**LOC123095555 Peptidyl-prolyl cis-trans isomerase in Triticum aestivum**

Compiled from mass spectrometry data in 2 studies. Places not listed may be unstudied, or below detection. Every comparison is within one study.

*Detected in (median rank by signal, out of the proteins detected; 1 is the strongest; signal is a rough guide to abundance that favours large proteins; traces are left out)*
* root  rank 1000 of 6100 (1 study)
* leaf  rank 1700 of 4100 (1 study)

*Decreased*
* drought (20% PEG-6000, 8 days) vs control [leaves of hydroponically grown wheat seedlings (cultivar Leningradskaya 6)]: 1.6x (n=3)